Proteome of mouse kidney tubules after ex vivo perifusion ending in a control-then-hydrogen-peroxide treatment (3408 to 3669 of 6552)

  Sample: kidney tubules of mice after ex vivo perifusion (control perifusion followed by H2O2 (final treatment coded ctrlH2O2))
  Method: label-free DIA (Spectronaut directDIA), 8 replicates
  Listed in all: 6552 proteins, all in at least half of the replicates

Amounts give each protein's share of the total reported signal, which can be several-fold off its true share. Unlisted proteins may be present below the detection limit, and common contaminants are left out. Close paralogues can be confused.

| gene | protein | abundance (ppm) | detected in |
| --- | --- | --- | --- |
| Glyr1 | Cytokine-like nuclear factor N-PAC | 15 | 8/8 |
| Vamp7 | Vesicle-associated membrane protein 7 | 15 | 8/8 |
| Pip4p2 | Type 2 phosphatidylinositol 4,5-bisphosphate 4-phosphatase | 15 | 8/8 |
| Gys1 | Glycogen [starch] synthase, muscle | 14 | 8/8 |
| Lama4 | Laminin subunit alpha-4 | 14 | 8/8 |
| Cdk11b | Cyclin-dependent kinase 11B | 14 | 8/8 |
| Birc6 | Dual E2 ubiquitin-conjugating enzyme/E3 ubiquitin-protein ligase BIRC6 | 14 | 8/8 |
| Rgn | Regucalcin | 14 | 7/8 |
| Slc10a2 | Ileal sodium/bile acid cotransporter | 14 | 8/8 |
| Ptpn1 | Tyrosine-protein phosphatase non-receptor type 1 | 14 | 8/8 |
| Plekhf2 | Pleckstrin homology domain-containing family F member 2 | 14 | 8/8 |
| Lrrc9 | Leucine-rich repeat-containing protein 9 | 14 | 8/8 |
| Evi5 | Ecotropic viral integration site 5 protein | 14 | 8/8 |
| Eea1 | Early endosome antigen 1 | 14 | 8/8 |
| Cdkn1b | Cyclin-dependent kinase inhibitor 1B | 14 | 8/8 |
| Hgh1 | Protein HGH1 homolog | 14 | 7/8 |
| Tmem63b | Mechanosensitive cation channel TMEM63B | 14 | 8/8 |
| Mettl27 | Methyltransferase like 27 | 14 | 8/8 |
| Hddc2 | 5'-deoxynucleotidase HDDC2 | 14 | 8/8 |
| Get4 | Golgi to ER traffic protein 4 homolog | 14 | 7/8 |
| C1galt1c1 | C1GALT1-specific chaperone 1 | 14 | 8/8 |
| Fads2 | Acyl-CoA 6-desaturase | 14 | 8/8 |
| Fam98a | Protein FAM98A | 14 | 8/8 |
| Pex11b | Peroxisomal membrane protein 11B | 14 | 8/8 |
| Arfgap3 | ADP-ribosylation factor GTPase-activating protein 3 | 14 | 8/8 |
| Entpd1 | Ectonucleoside triphosphate diphosphohydrolase 1 | 14 | 8/8 |
| Dcaf13 | DDB1- and CUL4-associated factor 13 | 14 | 6/8 |
| Septin8 | Septin-8 | 14 | 7/8 |
| Myo1e | Unconventional myosin-Ie | 14 | 8/8 |
| Arl6ip1 | ADP-ribosylation factor-like protein 6-interacting protein 1 | 14 | 8/8 |
| Noc2l | Nucleolar complex protein 2 homolog | 14 | 8/8 |
| Cyp20a1 | Cytochrome P450 20A1 | 14 | 8/8 |
| Aldoc | Fructose-bisphosphate aldolase C | 14 | 8/8 |
| Ctsl | Procathepsin L | 14 | 8/8 |
| Mboat7 | Membrane-bound acylglycerophosphatidylinositol O-acyltransferase MBOAT7 | 14 | 8/8 |
| Aftph | Aftiphilin | 14 | 8/8 |
| Vamp3 | Vesicle-associated membrane protein 3 | 14 | 7/8 |
| Akap8 | A-kinase anchor protein 8 | 14 | 8/8 |
| Lgmn | Legumain | 14 | 8/8 |
| Galnt14 | Polypeptide N-acetylgalactosaminyltransferase 14 | 14 | 8/8 |
| Ddx23 | RNA helicase | 14 | 8/8 |
| Iigp1 | Interferon-inducible GTPase 1 | 14 | 8/8 |
| Dsp | Desmoplakin | 14 | 8/8 |
| Yy1 | Transcriptional repressor protein YY1 | 14 | 8/8 |
| Ctps2 | CTP synthase 2 | 14 | 8/8 |
| Exoc8 | Exocyst complex component 8 | 14 | 8/8 |
| Naa35 | N-alpha-acetyltransferase 35, NatC auxiliary subunit | 14 | 8/8 |
| Agap3 | Arf-GAP with GTPase, ANK repeat and PH domain-containing protein 3 | 14 | 8/8 |
| Apip | Methylthioribulose-1-phosphate dehydratase | 14 | 8/8 |
| Rab3gap1 | Rab3 GTPase-activating protein catalytic subunit | 14 | 8/8 |
| Q9CWB7 | Glutaredoxin-like protein C5orf63 homolog | 14 | 7/8 |
| Csnk1d | Casein kinase I isoform delta | 14 | 8/8 |
| Nedd4l | E3 ubiquitin-protein ligase NEDD4-like | 14 | 8/8 |
| Hmox1 | Heme oxygenase 1 | 14 | 8/8 |
| Tmem223 | Transmembrane protein 223 | 14 | 8/8 |
| Thsd7a | Thrombospondin type-1 domain-containing protein 7A | 14 | 8/8 |
| Trnt1 | CCA tRNA nucleotidyltransferase 1, mitochondrial | 14 | 8/8 |
| Ncald | Neurocalcin-delta | 14 | 8/8 |
| Mycbp | c-Myc-binding protein | 14 | 8/8 |
| Hectd1 | E3 ubiquitin-protein ligase HECTD1 | 14 | 8/8 |
| Tyw1 | S-adenosyl-L-methionine-dependent tRNA 4-demethylwyosine synthase TYW1 | 14 | 7/8 |
| Stx12 | Syntaxin-12 | 14 | 8/8 |
| Nelfb | Negative elongation factor B | 14 | 8/8 |
| Lmtk2 | Serine/threonine-protein kinase LMTK2 | 14 | 8/8 |
| Yif1b | Protein YIF1B | 14 | 8/8 |
| Znf185 | Zinc finger protein 185 | 14 | 8/8 |
| Fkbp9 | Peptidyl-prolyl cis-trans isomerase FKBP9 | 14 | 8/8 |
| Rft1 | Man(5)GlcNAc(2)-PP-dolichol translocation protein RFT1 | 14 | 8/8 |
| Shpk | Sedoheptulokinase | 14 | 8/8 |
| Herpud1 | Homocysteine-responsive endoplasmic reticulum-resident ubiquitin-like domain member 1 protein | 14 | 8/8 |
| Nectin3 | Nectin-3 | 14 | 8/8 |
| Ece1 | Endothelin-converting enzyme 1 | 14 | 8/8 |
| Ercc2 | General transcription and DNA repair factor IIH helicase subunit XPD | 14 | 8/8 |
| Lage3 | EKC/KEOPS complex subunit Lage3 | 14 | 8/8 |
| Sik3 | Serine/threonine-protein kinase SIK3 | 14 | 8/8 |
| Ddo | D-aspartate oxidase | 14 | 8/8 |
| Usp4 | Ubiquitin carboxyl-terminal hydrolase 4 | 14 | 8/8 |
| Chchd2 | Coiled-coil-helix-coiled-coil-helix domain-containing protein 2 | 14 | 8/8 |
| Pbdc1 | Protein PBDC1 | 14 | 8/8 |
| Hexa | Beta-hexosaminidase subunit alpha | 14 | 8/8 |
| Fga | Fibrinogen alpha chain | 14 | 8/8 |
| Ints11 | Integrator complex subunit 11 | 14 | 7/8 |
| Nacc1 | Nucleus accumbens-associated protein 1 | 14 | 7/8 |
| Dtd2 | D-aminoacyl-tRNA deacylase 2 | 14 | 8/8 |
| Ado | 2-aminoethanethiol dioxygenase | 14 | 8/8 |
| B3gat3 | Galactosylgalactosylxylosylprotein 3-beta-glucuronosyltransferase 3 | 14 | 7/8 |
| Gramd1b | Protein Aster-B | 14 | 8/8 |
| Ipo9 | Importin-9 | 14 | 8/8 |
| Arhgap27 | Rho GTPase-activating protein 27 | 14 | 8/8 |
| Lnpep | Leucyl-cystinyl aminopeptidase | 14 | 8/8 |
| Atg16l1 | Autophagy-related protein 16-1 | 14 | 8/8 |
| Slain2 | SLAIN motif-containing protein 2 | 14 | 8/8 |
| Slc2a5 | Solute carrier family 2, facilitated glucose transporter member 5 | 14 | 7/8 |
| Nudt9 | ADP-ribose pyrophosphatase, mitochondrial | 14 | 8/8 |
| Igsf5 | Immunoglobulin superfamily member 5 | 14 | 7/8 |
| Lsg1 | Large subunit GTPase 1 homolog | 14 | 8/8 |
| Fdps | Farnesyl pyrophosphate synthase | 14 | 8/8 |
| Abhd6 | Monoacylglycerol lipase ABHD6 | 14 | 8/8 |
| Exosc5 | Exosome complex component RRP46 | 14 | 7/8 |
| Zc3h15 | Zinc finger CCCH domain-containing protein 15 | 14 | 8/8 |
| Rabl6 | Rab-like protein 6 | 14 | 8/8 |
| Fn3k | Fructosamine-3-kinase | 14 | 8/8 |
| Ufd1 | Ubiquitin recognition factor in ER-associated degradation protein 1 | 14 | 7/8 |
| Bin1 | Myc box-dependent-interacting protein 1 | 14 | 8/8 |
| Kcnj15 | ATP-sensitive inward rectifier potassium channel 15 | 14 | 7/8 |
| Dnase2 | Deoxyribonuclease-2-alpha | 14 | 7/8 |
| Edem3 | ER degradation-enhancing alpha-mannosidase-like protein 3 | 14 | 8/8 |
| Stard3nl | STARD3 N-terminal-like protein | 14 | 7/8 |
| Baz1b | Tyrosine-protein kinase BAZ1B | 14 | 8/8 |
| Hmox2 | Heme oxygenase 2 | 13 | 8/8 |
| Riox2 | Ribosomal oxygenase 2 | 13 | 8/8 |
| Hpd | 4-hydroxyphenylpyruvate dioxygenase | 13 | 8/8 |
| Ppp6r1 | Serine/threonine-protein phosphatase 6 regulatory subunit 1 | 13 | 8/8 |
| Slc25a19 | Mitochondrial thiamine pyrophosphate carrier | 13 | 8/8 |
| Ppp4r2 | Serine/threonine-protein phosphatase 4 regulatory subunit 2 | 13 | 8/8 |
| Atxn2l | Ataxin-2-like protein | 13 | 8/8 |
| Ddah2 | Putative hydrolase DDAH2 | 13 | 8/8 |
| Cgn | Cingulin | 13 | 8/8 |
| Pla2g6 | 85/88 kDa calcium-independent phospholipase A2 | 13 | 8/8 |
| Dhcr24 | Delta(24)-sterol reductase | 13 | 7/8 |
| Mms19 | MMS19 nucleotide excision repair protein homolog | 13 | 8/8 |
| Eef1e1 | Eukaryotic translation elongation factor 1 epsilon-1 | 13 | 8/8 |
| Top3b | DNA topoisomerase 3-beta-1 | 13 | 8/8 |
| Prkra | Interferon-inducible double-stranded RNA-dependent protein kinase activator A | 13 | 8/8 |
| Luc7l2 | Putative RNA-binding protein Luc7-like 2 | 13 | 8/8 |
| Exosc8 | Exosome complex component RRP43 | 13 | 8/8 |
| Akt1 | RAC-alpha serine/threonine-protein kinase | 13 | 8/8 |
| Stub1 | E3 ubiquitin-protein ligase CHIP | 13 | 8/8 |
| Ppp2r5e | Serine/threonine-protein phosphatase 2A 56 kDa regulatory subunit epsilon isoform | 13 | 8/8 |
| Gan | Gigaxonin | 13 | 4/8 |
| Yrdc | Threonylcarbamoyl-AMP synthase | 13 | 8/8 |
| Mrpl35 | Large ribosomal subunit protein bL35m | 13 | 8/8 |
| Sh3glb1 | Endophilin-B1 | 13 | 7/8 |
| Bax | Apoptosis regulator BAX | 13 | 8/8 |
| Rbm42 | RNA-binding protein 42 | 13 | 7/8 |
| Ppcdc | Phosphopantothenoylcysteine decarboxylase | 13 | 8/8 |
| Dnajb2 | DnaJ homolog subfamily B member 2 | 13 | 8/8 |
| Wdr18 | WD repeat-containing protein 18 | 13 | 8/8 |
| Fam20c | Extracellular serine/threonine protein kinase FAM20C | 13 | 7/8 |
| Igf1r | Insulin-like growth factor 1 receptor | 13 | 8/8 |
| Parp3 | Protein mono-ADP-ribosyltransferase PARP3 | 13 | 7/8 |
| Tprg1l | Tumor protein p63-regulated gene 1-like protein | 13 | 7/8 |
| Lrrc1 | Leucine-rich repeat-containing protein 1 | 13 | 8/8 |
| Stxbp1 | Syntaxin-binding protein 1 | 13 | 7/8 |
| Trmt112 | Multifunctional methyltransferase subunit TRM112-like protein | 13 | 8/8 |
| Slc26a6 | Solute carrier family 26 member 6 | 13 | 8/8 |
| Fnta | Protein farnesyltransferase/geranylgeranyltransferase type-1 subunit alpha | 13 | 7/8 |
| Atp7a | Copper-transporting ATPase 1 | 13 | 8/8 |
| Vps35l | VPS35 endosomal protein-sorting factor-like | 13 | 8/8 |
| Prorp | Mitochondrial ribonuclease P catalytic subunit | 13 | 8/8 |
| Pin1 | Peptidyl-prolyl cis-trans isomerase NIMA-interacting 1 | 13 | 7/8 |
| Nat8f2 | N-acetyltransferase family 8 member 2 | 13 | 8/8 |
| Timm23 | Mitochondrial import inner membrane translocase subunit Tim23 | 13 | 8/8 |
| P33monox | Putative monooxygenase p33MONOX | 13 | 8/8 |
| Ckb | Creatine kinase B-type | 13 | 8/8 |
| Dpt | Dermatopontin | 13 | 6/8 |
| Mov10 | Putative helicase MOV-10 | 13 | 8/8 |
| Lpgat1 | Acyl-CoA:lysophosphatidylglycerol acyltransferase 1 | 13 | 8/8 |
| Prkab1 | 5'-AMP-activated protein kinase subunit beta-1 | 13 | 8/8 |
| Ecpas | Proteasome adapter and scaffold protein ECM29 | 13 | 8/8 |
| Niban2 | Protein Niban 2 | 13 | 8/8 |
| Golga7 | Golgin subfamily A member 7 | 13 | 8/8 |
| Q8C3W1 | Uncharacterized protein C1orf198 homolog | 13 | 8/8 |
| Dennd4c | DENN domain-containing protein 4C | 13 | 8/8 |
| Col5a1 | Collagen alpha-1(V) chain | 13 | 8/8 |
| Rab25 | Ras-related protein Rab-25 | 13 | 8/8 |
| Bag2 | BAG family molecular chaperone regulator 2 | 13 | 8/8 |
| Ubxn6 | UBX domain-containing protein 6 | 13 | 8/8 |
| Rpap1 | RNA polymerase II-associated protein 1 | 13 | 8/8 |
| Srpk1 | SRSF protein kinase 1 | 13 | 8/8 |
| Faf1 | FAS-associated factor 1 | 13 | 8/8 |
| Pdpr | Pyruvate dehydrogenase phosphatase regulatory subunit, mitochondrial | 13 | 8/8 |
| Vps11 | Vacuolar protein sorting-associated protein 11 homolog | 13 | 8/8 |
| Klc2 | Kinesin light chain 2 | 13 | 8/8 |
| Prkca | Protein kinase C alpha type | 13 | 8/8 |
| Arid1b | AT-rich interactive domain-containing protein 1B | 13 | 8/8 |
| Tent4b | Terminal nucleotidyltransferase 4B | 13 | 8/8 |
| Agpat5 | 1-acyl-sn-glycerol-3-phosphate acyltransferase epsilon | 13 | 8/8 |
| Dock8 | Dedicator of cytokinesis protein 8 | 13 | 8/8 |
| Srr | Serine racemase | 13 | 8/8 |
| Pdlim2 | PDZ and LIM domain protein 2 | 13 | 8/8 |
| Jpt2 | Jupiter microtubule associated homolog 2 | 13 | 8/8 |
| Maged1 | Melanoma-associated antigen D1 | 13 | 8/8 |
| Cdk5 | Cyclin-dependent kinase 5 | 13 | 8/8 |
| Naa16 | N-alpha-acetyltransferase 16, NatA auxiliary subunit | 13 | 8/8 |
| Tollip | Toll-interacting protein | 13 | 8/8 |
| Dnajb4 | DnaJ homolog subfamily B member 4 | 13 | 7/8 |
| Atp11c | Phospholipid-transporting ATPase 11C | 13 | 8/8 |
| Ctr9 | RNA polymerase-associated protein CTR9 homolog | 13 | 8/8 |
| Igf2bp2 | Insulin-like growth factor 2 mRNA-binding protein 2 | 13 | 8/8 |
| Kif1b | Kinesin-like protein KIF1B | 13 | 8/8 |
| Pum2 | Pumilio homolog 2 | 13 | 8/8 |
| Nelfa | Negative elongation factor A | 13 | 8/8 |
| Pspc1 | Paraspeckle component 1 | 13 | 8/8 |
| Serpinf2 | Alpha-2-antiplasmin | 13 | 8/8 |
| Ppip5k2 | Inositol hexakisphosphate and diphosphoinositol-pentakisphosphate kinase 2 | 13 | 8/8 |
| Pbxip1 | Pre-B-cell leukemia transcription factor-interacting protein 1 | 13 | 8/8 |
| Plpp2 | Phospholipid phosphatase 2 | 13 | 8/8 |
| Naaa | N-acylethanolamine-hydrolyzing acid amidase | 13 | 6/8 |
| Ddx3y | ATP-dependent RNA helicase DDX3Y | 13 | 8/8 |
| Ptprd | Receptor-type tyrosine-protein phosphatase delta | 13 | 8/8 |
| Sms | Spermine synthase | 13 | 8/8 |
| Mtm1 | Myotubularin | 13 | 8/8 |
| Xrcc6 | X-ray repair cross-complementing protein 6 | 13 | 8/8 |
| Ubxn4 | UBX domain-containing protein 4 | 13 | 8/8 |
| Zhx2 | Zinc fingers and homeoboxes protein 2 | 13 | 8/8 |
| Gmppa | Mannose-1-phosphate guanylyltransferase regulatory subunit alpha | 13 | 8/8 |
| Pcm1 | Pericentriolar material 1 protein | 13 | 8/8 |
| Them6 | Protein THEM6 | 13 | 8/8 |
| Miga2 | Mitoguardin 2 | 13 | 8/8 |
| Tfb1m | Dimethyladenosine transferase 1, mitochondrial | 13 | 8/8 |
| Vrk1 | Serine/threonine-protein kinase VRK1 | 13 | 8/8 |
| Dnajb1 | DnaJ homolog subfamily B member 1 | 13 | 8/8 |
| Pzp | Pregnancy zone protein | 13 | 8/8 |
| Farp2 | FERM, ARHGEF and pleckstrin domain-containing protein 2 | 13 | 8/8 |
| Trappc1 | Trafficking protein particle complex subunit 1 | 13 | 7/8 |
| Dock9 | Dedicator of cytokinesis protein 9 | 13 | 8/8 |
| Mtco1 | Cytochrome c oxidase subunit 1 | 13 | 7/8 |
| Dyrk1a | Dual specificity tyrosine-phosphorylation-regulated kinase 1A | 13 | 7/8 |
| Cbll1 | E3 ubiquitin-protein ligase Hakai | 13 | 6/8 |
| Ces2e | Pyrethroid hydrolase Ces2e | 13 | 8/8 |
| Brox | BRO1 domain-containing protein BROX | 13 | 8/8 |
| Sipa1l1 | Signal-induced proliferation-associated 1-like protein 1 | 13 | 8/8 |
| Tcea3 | Transcription elongation factor A protein 3 | 13 | 8/8 |
| Ppp2r5d | Serine/threonine-protein phosphatase 2A 56 kDa regulatory subunit | 13 | 8/8 |
| Tnpo2 | Transportin-2 | 13 | 8/8 |
| Reg3g | Regenerating islet-derived protein 3-gamma | 13 | 8/8 |
| Synj1 | Synaptojanin-1 | 13 | 8/8 |
| Reps1 | RalBP1-associated Eps domain-containing protein 1 | 13 | 8/8 |
| Arhgef5 | Rho guanine nucleotide exchange factor 5 | 13 | 8/8 |
| Trir | Telomerase RNA component interacting RNase | 13 | 8/8 |
| Lrrfip2 | Leucine-rich repeat flightless-interacting protein 2 | 13 | 8/8 |
| Fermt1 | Fermitin family homolog 1 | 13 | 8/8 |
| Flii | Protein flightless-1 homolog | 13 | 8/8 |
| Dhx8 | ATP-dependent RNA helicase DHX8 | 13 | 8/8 |
| Psmf1 | Proteasome inhibitor PI31 subunit | 13 | 8/8 |
| Ier3ip1 | Immediate early response 3-interacting protein 1 | 13 | 7/8 |
| Kpna6 | Importin subunit alpha-7 | 13 | 8/8 |
| Lztfl1 | Leucine zipper transcription factor-like protein 1 | 13 | 8/8 |
| Plekha5 | Pleckstrin homology domain containing, family A member 5 | 13 | 8/8 |
| Arhgef12 | Rho guanine nucleotide exchange factor 12 | 12 | 8/8 |
| Dapk1 | Death-associated protein kinase 1 | 12 | 8/8 |
| Shtn1 | Shootin-1 | 12 | 8/8 |
| Nop16 | Nucleolar protein 16 | 12 | 8/8 |
| Ppig | Peptidyl-prolyl cis-trans isomerase G | 12 | 8/8 |
| Habp4 | Intracellular hyaluronan-binding protein 4 | 12 | 8/8 |
| Commd9 | COMM domain-containing protein 9 | 12 | 7/8 |
| Cers6 | Ceramide synthase 6 | 12 | 8/8 |
| Kcnk5 | Potassium channel TASK2 | 12 | 8/8 |
| Seh1l | Nucleoporin SEH1 | 12 | 8/8 |
| Srpk2 | SRSF protein kinase 2 | 12 | 8/8 |
| Rrm2b | Ribonucleoside-diphosphate reductase subunit M2 B | 12 | 8/8 |
| Mpp7 | MAGUK p55 subfamily member 7 | 12 | 8/8 |
| Lgals3bp | Galectin-3-binding protein | 12 | 8/8 |
| Rbpms | RNA-binding protein with multiple splicing | 12 | 8/8 |
| Micu3 | Calcium uptake protein 3, mitochondrial | 12 | 8/8 |
| Tcea1 | Transcription elongation factor A protein 1 | 12 | 8/8 |
| Washc1 | WASH complex subunit 1 | 12 | 8/8 |
| Pigh | Phosphatidylinositol N-acetylglucosaminyltransferase subunit H | 12 | 8/8 |
| Ap3s2 | AP-3 complex subunit sigma-2 | 12 | 8/8 |
| Triap1 | TP53-regulated inhibitor of apoptosis 1 | 12 | 5/8 |
| Larp1 | La-related protein 1 | 12 | 8/8 |